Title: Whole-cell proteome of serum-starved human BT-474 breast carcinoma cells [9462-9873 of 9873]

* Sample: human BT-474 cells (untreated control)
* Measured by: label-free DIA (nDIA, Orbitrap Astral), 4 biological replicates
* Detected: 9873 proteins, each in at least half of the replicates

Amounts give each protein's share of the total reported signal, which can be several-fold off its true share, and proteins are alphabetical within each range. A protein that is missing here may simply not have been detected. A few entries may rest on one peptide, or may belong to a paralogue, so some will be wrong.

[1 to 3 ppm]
Phospholipid-transporting ATPase ABCA7 (ABCA7); Activin receptor type-1 (ACVR1); Hydroxyacid-oxoacid transhydrogenase, mitochondrial (ADHFE1); Kynurenine formamidase (AFMID); Akirin-1 (AKIRIN1); Aldehyde dehydrogenase family 3 member B2 (ALDH3B2); Rho GTPase-activating protein 44 (ARHGAP44); ADP-ribosylation factor-like protein 4A (ARL4A); Protein Atg16l2 (ATG16L2); Ataxin-7-like protein 2 (ATXN7L2); Antizyme inhibitor 1 (AZIN1); Protein BTG2 (BTG2); Coiled-coil domain-containing protein 110 (CCDC110); Serine-rich coiled-coil domain-containing protein 2 (CCSER2); Cadherin EGF LAG seven-pass G-type receptor 3 (CELSR3); Cysteine-rich hydrophobic domain-containing protein 2 (CHIC2); CLOCK-interacting pacemaker (CIPC); E3 ubiquitin-protein ligase COP1 (COP1); Cytochrome c oxidase subunit 7B, mitochondrial (COX7B); Centrosomal P4.1-associated protein (CPAP); Beta/gamma crystallin domain-containing protein 2 (CRYBG2).
Diacylglycerol lipase-alpha (DAGLA); Doublecortin domain-containing protein 2 (DCDC2); DCN1-like protein 2 (DCUN1D2); DEP domain-containing protein 1B (DEPDC1B); Protein Dok-7 (DOK7); ETS-related transcription factor Elf-5 (ELF5); Ectonucleoside triphosphate diphosphohydrolase 4 (ENTPD4); Ectonucleoside triphosphate diphosphohydrolase 8 (ENTPD8); Endothelial cell-selective adhesion molecule (ESAM); Protein FAM161B (FAM161B); Protein FAM193B (FAM193B); Protein FAM50B (FAM50B); Putative protein N-methyltransferase FAM86B2 (FAM86B2/FAM86B1); Fanconi anemia group M protein (FANCM); Galactoside alpha-(1,2)-fucosyltransferase 1 (FUT1); GDP-fucose protein O-fucosyltransferase 4 (FUT11); GRB2-associated-binding protein 2 (GAB2); Guanine nucleotide-binding protein subunit alpha-14 (GNA14); G patch domain-containing protein 2-like (GPATCH2L); Lysosomal cholesterol signaling protein (GPR155); HUWE1-associated protein modifying stress responses 1 (HAPSTR1).
Homeodomain-interacting protein kinase 2 (HIPK2); Heat shock factor protein 2 (HSF2); Interferon alpha/beta receptor 1 (IFNAR1); Interleukin-17 receptor C (IL17RC); Iroquois-class homeodomain protein IRX-3 (IRX3); Probable lysine-specific demethylase 4F (KDM4F); Acrosomal protein KIAA1210 (KIAA1210); Uncharacterized protein KIAA1958 (KIAA1958); Kremen protein 2 (KREMEN2); Purine nucleoside phosphorylase LACC1 (LACC1); LIM domain-binding protein 3 (LDB3); Leucine-rich repeat-containing protein 75A (LRRC75A); Tumor necrosis factor receptor superfamily member 3 (LTBR); N(6)-adenine-specific methyltransferase METTL4 (METTL4); Major facilitator superfamily domain-containing protein 12 (MFSD12); Sodium-dependent glucose transporter 1 (MFSD4B); MHC class I polypeptide-related sequence A (MICA); Probable E3 ubiquitin-protein ligase MID2 (MID2); Tectonic-like complex member MKS1 (MKS1); Maestro heat-like repeat-containing protein family member 6 (MROH6); Myoneurin (MYNN).
Nuclear apoptosis-inducing factor 1 (NAIF1); Alpha/beta-tubulin-N-acetyltransferase 9 (NAT9); NEDD4 family-interacting protein 2 (NDFIP2); Ephexin-1 (NGEF); Magnesium transporter NIPA2 (NIPA2); NXPE family member 1 (NXPE1); Overexpressed in colon carcinoma 1 protein (OCC1); Noelin-2 (OLFM2); Olfactory receptor 14I1 (OR14I1); Protein orai-3 (ORAI3); Inactive ubiquitin thioesterase OTULINL (OTULINL); [Pyruvate dehydrogenase [acetyl-transferring]]-phosphatase 2, mitochondrial (PDP2); PiggyBac transposable element-derived protein 2 (PGBD2); Fibrocystin (PKHD1); 1-phosphatidylinositol 4,5-bisphosphate phosphodiesterase delta-1 (PLCD1); Major prion protein (PRNP); Brain-specific serine protease 4 (PRSS22); Protein tyrosine phosphatase type IVA 3 (PTP4A3); Protein tyrosine phosphatase domain-containing protein 1 (PTPDC1); Pyridine nucleotide-disulfide oxidoreductase domain-containing protein 2 (PYROXD2); Ras-specific guanine nucleotide-releasing factor RalGPS1 (RALGPS1).
Ras association domain-containing protein 1 (RASSF1); Calcipressin-3 (RCAN3); Tumor necrosis factor receptor superfamily member 19L (RELT); Rho-related BTB domain-containing protein 3 (RHOBTB3); E3 ubiquitin-protein transferase RMND5B (RMND5B); E3 ubiquitin-protein ligase RNF167 (RNF167); RING finger protein 39 (RNF39); RPA-interacting protein (RPAIN); Ribosomal protein S6 kinase alpha-6 (RPS6KA6); Retrotransposon Gag-like protein 6 (RTL6); RWD domain-containing protein 3 (RWDD3); S100P-binding protein (S100PBP); Sterile alpha motif domain-containing protein 12 (SAMD12); Semaphorin-3B (SEMA3B); Semaphorin-3E (SEMA3E); Sodium/potassium/calcium exchanger 3 (SLC24A3); Mitochondrial S-adenosylmethionine carrier protein (SLC25A26); Mitochondrial coenzyme A transporter SLC25A42 (SLC25A42); Solute carrier family 35 member F5 (SLC35F5); Neutral amino acid uniporter 4 (SLC36A4); Glucose-6-phosphate exchanger SLC37A1 (SLC37A1).
Protein smoothened (SMO); Spindlin-4 (SPIN4); Single-stranded DNA-binding protein 2 (SSBP2); Syntaxin-1A (STX1A); TATA box-binding protein-associated factor RNA polymerase I subunit B (TAF1B); Transcription factor Dp-2 (TFDP2); Thrombospondin-4 (THBS4); Tigger transposable element-derived protein 1 (TIGD1); T-cell leukemia homeobox protein 1 (TLX1); Transmembrane protein 14B (TMEM14B); Transmembrane protein 184B (TMEM184B); Transmembrane protein 242 (TMEM242); Transmembrane protein 53 (TMEM53); Protein O-mannosyl-transferase TMTC2 (TMTC2); Poly [ADP-ribose] polymerase tankyrase-2 (TNKS2); E3 ubiquitin-protein ligase TRAIP (TRAIP); T cell receptor beta variable 28 (TRBV28); Probable tRNA (uracil-O(2)-)-methyltransferase (TRMT44); Teashirt homolog 1 (TSHZ1); Testis-specific Y-encoded-like protein 4 (TSPYL4); Tetratricopeptide repeat protein 31 (TTC31).
X-box-binding protein 1 (XBP1); DNA repair protein XRCC2 (XRCC2); Zinc finger and BTB domain-containing protein 39 (ZBTB39); Zinc finger and BTB domain-containing protein 46 (ZBTB46); Zinc finger and BTB domain-containing protein 6 (ZBTB6); Palmitoyltransferase ZDHHC21 (ZDHHC21); Zinc finger protein 3 homolog (ZFP3); Zinc finger MYM-type protein 6 (ZMYM6); Zinc finger protein 112 (ZNF112); Zinc finger protein 16 (ZNF16); Zinc finger protein 200 (ZNF200); Zinc finger protein 264 (ZNF264); Zinc finger protein 268 (ZNF268); Zinc finger protein 28 (ZNF28); Zinc finger protein 296 (ZNF296); Zinc finger protein 347 (ZNF347); Zinc finger protein 425 (ZNF425); Zinc finger protein 43 (ZNF43); Zinc finger protein 436 (ZNF436); Zinc finger protein 45 (ZNF45); Zinc finger protein 506 (ZNF506).
Zinc finger protein 525 (ZNF525); Zinc finger protein 555 (ZNF555); Zinc finger protein 566 (ZNF566); Zinc finger protein 584 (ZNF584); Zinc finger protein 587 (ZNF587); Zinc finger protein 624 (ZNF624); Zinc finger protein 653 (ZNF653); Zinc finger protein 680 (ZNF680); Zinc finger protein 707 (ZNF707); Zinc finger protein 709 (ZNF709); Zinc finger protein 746 (ZNF746); Zinc finger protein 805 (ZNF805); Zinc finger protein 816 (ZNF816); Zinc finger protein 829 (ZNF829); Zinc finger protein 839 (ZNF839); Zinc finger protein 852 (ZNF852); Zinc finger and SCAN domain-containing protein 31 (ZSCAN31).

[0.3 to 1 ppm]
Alpha-2-macroglobulin-like protein 1 (A2ML1); ABC-type oligopeptide transporter ABCB9 (ABCB9); Adhesion G protein-coupled receptor A3 (ADGRA3); A-kinase anchor protein 3 (AKAP3); Amphoterin-induced protein 3 (AMIGO3); Ankyrin repeat domain-containing protein 13B (ANKRD13B); Ankyrin repeat domain-containing protein 13C (ANKRD13C); Ankyrin repeat and SAM domain-containing protein 6 (ANKS6); Rho GTPase-activating protein 24 (ARHGAP24); Rho guanine nucleotide exchange factor 39 (ARHGEF39); Mitochondrial inner membrane protease ATP23 homolog (ATP23); BICD family-like cargo adapter 1 (BICDL1).
BPI fold-containing family B member 2 (BPIFB2); BMP/retinoic acid-inducible neural-specific protein 2 (BRINP2); UPF0739 protein C1orf74 (C1orf74); Complement C1q tumor necrosis factor-related protein 3 (C1QTNF3); Complement C1r subcomponent-like protein (C1RL); Uncharacterized protein C2orf74 (C2orf74); Uncharacterized protein C9orf40 (C9orf40); CDK5 and ABL1 enzyme substrate 2 (CABLES2); Voltage-dependent calcium channel gamma-2 subunit (CACNG2); Calmodulin-binding transcription activator 1 (CAMTA1); Caspase recruitment domain-containing protein 14 (CARD14); Caskin-1 (CASKIN1).
Voltage-dependent calcium channel beta subunit-associated regulatory protein (CBARP); Protein CBFA2T2 (CBFA2T2); G1/S-specific cyclin-E1 (CCNE1); Centrosomal protein CEP57L1 (CEP57L1); Centrosomal protein of 68 kDa (CEP68); Cell growth regulator with RING finger domain protein 1 (CGRRF1); Cryptochrome-1 (CRY1); Cortexin-1 (CTXN1); Cytohesin-3 (CYTH3); DAZ-associated protein 2 (DAZAP2); DNA damage-inducible transcript 3 protein (DDIT3); Deubiquitinase DESI2 (DESI2).
DET1 homolog (DET1); Disks large homolog 2 (DLG2); Deoxyribonuclease-1-like 1 (DNASE1L1); E3 ubiquitin-protein ligase DTX4 (DTX4); ELL-associated factor 2 (EAF2); Protein-lysine N-methyltransferase EEF2KMT (EEF2KMT); Ephrin-A5 (EFNA5); Embigin (EMB); Putative EP400-like protein (EP400P1); F-box only protein 44 (FBXO44); Polypeptide N-acetylgalactosaminyltransferase 18 (GALNT18); Glycoprotein integral membrane protein 1 (GINM1).
Glycerol kinase 2 (GK2); Zinc finger protein GLI4 (GLI4); Integral membrane protein GPR180 (GPR180); GREB1-like protein (GREB1L); Glutamate receptor ionotropic, kainate 3 (GRIK3); Metabotropic glutamate receptor 4 (GRM4); Glutathione S-transferase Mu 4 (GSTM4); Putative nuclease HARBI1 (HARBI1); Probable E3 ubiquitin-protein ligase HERC6 (HERC6); Histone H4 transcription factor (HINFP); Homeodomain-interacting protein kinase 3 (HIPK3); Homeobox protein HMX1 (HMX1).
Homeodomain-only protein (HOPX); Immediate early response gene 2 protein (IER2); Intraflagellar transport protein 43 homolog (IFT43); Insulin-like growth factor-binding protein 3 (IGFBP3); Interleukin-13 receptor subunit alpha-1 (IL13RA1); Insulin-induced gene 2 protein (INSIG2); Protein inturned (INTU); Inversin (INVS); Jun dimerization protein 2 (JDP2); Potassium channel subfamily K member 1 (KCNK1); Protein hinderin (KIAA1328); Kinesin-like protein KIF24 (KIF24).
Kinesin-like protein KIF3C (KIF3C); Centrosomal protein kizuna (KIZ); Kelch-like protein 21 (KLHL21); Kelch-like protein 28 (KLHL28); Keratinocyte differentiation-associated protein (KRTDAP); L-lactate dehydrogenase A-like 6A (LDHAL6A); Leptin receptor gene-related protein (LEPROT); Lipoyl amidotransferase LIPT1, mitochondrial (LIPT1); Leucine-rich repeat and coiled-coil domain-containing protein 1 (LRRCC1); Leucine-rich repeat serine/threonine-protein kinase 2 (LRRK2); Mitogen-activated protein kinase kinase kinase 8 (MAP3K8); Multiple epidermal growth factor-like domains protein 8 (MEGF8).
Hippocampus abundant transcript-like protein 1 (MFSD14B); Alpha-1,6-mannosylglycoprotein 6-beta-N-acetylglucosaminyltransferase B (MGAT5B); Carbohydrate-responsive element-binding protein (MLXIPL); Ras-related protein M-Ras (MRAS); Large ribosomal subunit protein bL36m (MRPL36); Metal regulatory transcription factor 1 (MTF1); Mitoregulin (MTLN); Endonuclease 8-like 1 (NEIL1); Neuropilin and tolloid-like protein 2 (NETO2); NIPA-like protein 3 (NIPAL3); Serine/threonine-protein kinase NLK (NLK); One cut domain family member 2 (ONECUT2).
OTU domain-containing protein 3 (OTUD3); Protocadherin beta-8 (PCDHB8); Protocadherin gamma-C3 (PCDHGC3); PC-esterase domain-containing protein 1B (PCED1B); GPI-specific phospholipase A2-like PGAP3 (PGAP3); Protein PHTF2 (PHTF2); Phosphatidylinositol 4-phosphate 5-kinase type-1 beta (PIP5K1B); Putative PIP5K1A and PSMD4-like protein (PIPSL); Plexin-B3 (PLXNB3); Presenilin-2 (PSEN2); Periodic tryptophan protein 2 homolog (PWP2); RNA-binding protein 48 (RBM48).
Regucalcin (RGN); Regulator of G-protein signaling 7 (RGS7); Guanine nucleotide exchange factor subunit RIC1 (RIC1); E3 ubiquitin-protein ligase RNF115 (RNF115); RING finger protein 145 (RNF145); E3 ubiquitin-protein ligase RNF166 (RNF166); E3 ubiquitin-protein ligase RNF43 (RNF43); Reticulon-4 receptor (RTN4R); Sphingosine 1-phosphate receptor 2 (S1PR2); Sterile alpha motif domain-containing protein 10 (SAMD10); Scm-like with four MBT domains protein 1 (SFMBT1); Signal-regulatory protein beta-1 (SIRPB1).
Excitatory amino acid transporter 3 (SLC1A1); Proton myo-inositol cotransporter (SLC2A13); Solute carrier family 52, riboflavin transporter, member 3 (SLC52A3); Solute carrier organic anion transporter family member 3A1 (SLCO3A1); Small integral membrane protein 5 (SMIM5); SPARC-related modular calcium-binding protein 2 (SMOC2); Transcription factor SOX-12 (SOX12); Sprouty-related, EVH1 domain-containing protein 2 (SPRED2); SPRY domain-containing SOCS box protein 3 (SPSB3); Protein phosphatase Slingshot homolog 1 (SSH1); Stanniocalcin-2 (STC2); STE20-related kinase adapter protein beta (STRADB).
Rho GTPase-activating protein SYDE2 (SYDE2); Synapse differentiation-inducing gene protein 1 (SYNDIG1); Protein broad-minded (TBC1D32); TBCC domain-containing protein 1 (TBCCD1); Thyroid hormone receptor beta (THRB); Tigger transposable element-derived protein 3 (TIGD3); Transmembrane channel-like protein 7 (TMC7); Transmembrane and coiled-coil domain-containing protein 6 (TMCO6); Transmembrane protein 106C (TMEM106C); Transmembrane protein 141 (TMEM141); Transmembrane protein 14A (TMEM14A); Transmembrane protein 170A (TMEM170A).
Transmembrane protein 39B (TMEM39B); Tropomodulin-2 (TMOD2); E3 ubiquitin-protein ligase TRIM68 (TRIM68); Ubiquitin carboxyl-terminal hydrolase 27 (USP27X); Ubiquitin carboxyl-terminal hydrolase 45 (USP45); von Willebrand factor (VWF); WD repeat and SOCS box-containing protein 2 (WSB2); Transcription factor YY2 (YY2); Zinc finger and BTB domain-containing protein 20 (ZBTB20); Zinc finger and BTB domain-containing protein 5 (ZBTB5); Zinc finger and BTB domain-containing protein 8A (ZBTB8A); Zinc finger CCCH domain-containing protein 6 (ZC3H6).
Palmitoyltransferase ZDHHC1 (ZDHHC1); Zinc finger protein ZFAT (ZFAT); Zinc finger homeobox protein 2 (ZFHX2); Zinc finger protein 14 homolog (ZFP14); Zinc finger translocation-associated protein (ZFTA); Zinc finger protein with KRAB and SCAN domains 2 (ZKSCAN2); Zinc finger MYND domain-containing protein 19 (ZMYND19); Zinc finger protein 180 (ZNF180); Transcriptional repressor RHIT (ZNF205); Zinc finger protein 212 (ZNF212); Zinc finger protein 213 (ZNF213); Zinc finger protein 234 (ZNF234).
Zinc finger protein 251 (ZNF251); Neurotrophin receptor-interacting factor homolog (ZNF274); Zinc finger protein 286A (ZNF286A); Zinc finger protein 329 (ZNF329); Zinc finger protein 337 (ZNF337); Zinc finger protein 35 (ZNF35); Zinc finger protein 354B (ZNF354B); Zinc finger protein 41 (ZNF41); Zinc finger protein 420 (ZNF420); Zinc finger protein 431 (ZNF431); Zinc finger protein 442 (ZNF442); Zinc finger protein 485 (ZNF485).
Zinc finger protein 486 (ZNF486); Zinc finger protein 503 (ZNF503); Zinc finger protein 517 (ZNF517); Zinc finger protein 563 (ZNF563); Zinc finger protein 573 (ZNF573); Zinc finger protein 594 (ZNF594); Zinc finger protein 610 (ZNF610); Zinc finger protein 615 (ZNF615); Zinc finger protein 66 (ZNF66); Zinc finger protein 708 (ZNF708); Zinc finger protein 713 (ZNF713); Zinc finger protein 75A (ZNF75A).
Zinc finger protein 776 (ZNF776); Zinc finger protein 780B (ZNF780B); Zinc finger protein 784 (ZNF784); Zinc finger protein 785 (ZNF785); Zinc finger protein 836 (ZNF836); Zinc finger protein 84 (ZNF84); Zinc finger and SCAN domain-containing protein 22 (ZSCAN22).

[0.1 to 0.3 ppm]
Apical junction component 1 homolog (AJM1); Armadillo-like helical domain-containing protein 4 (ARMH4); N-acetyl-beta-glucosaminyl-glycoprotein 4-beta-N-acetylgalactosaminyltransferase 1 (B4GALNT4); B2 bradykinin receptor (BDKRB2); BTB/POZ domain-containing protein 3 (BTBD3); Calcium homeostasis modulator protein 2 (CALHM2); Coiled-coil domain-containing protein 34 (CCDC34); Centriole, cilia and spindle-associated protein (CCSAP); Chromodomain-helicase-DNA-binding protein 5 (CHD5); Cbp/p300-interacting transactivator 2 (CITED2); Metal transporter CNNM1 (CNNM1); CREB/ATF bZIP transcription factor (CREBZF); Auxilin (DNAJC6); Growth arrest and DNA damage-inducible protein GADD45 beta (GADD45B); Inositol hexakisphosphate kinase 2 (IP6K2); Krueppel-like factor 9 (KLF9); Keratin, type II cuticular Hb4 (KRT84); Leucine-rich repeat and fibronectin type III domain-containing protein 1 (LRFN1); Colorectal mutant cancer protein (MCC); Histone-arginine methyltransferase METTL23 (METTL23); High affinity cAMP-specific and IBMX-insensitive 3',5'-cyclic phosphodiesterase 8B (PDE8B); PiggyBac transposable element-derived protein 1 (PGBD1).
Peroxisome proliferator-activated receptor gamma coactivator-related protein 1 (PPRC1); Rab11 family-interacting protein 2 (RAB11FIP2); E3 ubiquitin ligase RNF121 (RNF121); Protein S100-A7 (S100A7); Protein SFI1 homolog (SFI1); tRNA wybutosine-synthesizing protein 2 homolog (TRMT12); Ubiquitin carboxyl-terminal hydrolase 31 (USP31); WW domain binding protein 1-like (WBP1L); Zinc finger matrin-type protein 4 (ZMAT4); Zinc finger protein 20 (ZNF20); Zinc finger protein 304 (ZNF304); Zinc finger protein 391 (ZNF391); Zinc finger protein 468 (ZNF468); Zinc finger protein 514 (ZNF514); Zinc finger protein 557 (ZNF557); Zinc finger protein 841 (ZNF841); Zinc finger SWIM domain-containing protein 3 (ZSWIM3).

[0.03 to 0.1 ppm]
Centrosomal protein of 70 kDa (CEP70); Guanylate cyclase soluble subunit alpha-2 (GUCY1A2); SH3 domain and tetratricopeptide repeat-containing protein 1 (SH3TC1); NAD-dependent protein lipoamidase sirtuin-4, mitochondrial (SIRT4); Homeobox protein SIX1 (SIX1); Synaptopodin 2-like protein (SYNPO2L); Very low-density lipoprotein receptor (VLDLR); Zinc finger CCHC domain-containing protein 7 (ZCCHC7).

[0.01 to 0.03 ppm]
Sucrase-isomaltase, intestinal (SI); WD repeat-containing and planar cell polarity effector protein fritz homolog (WDPCP).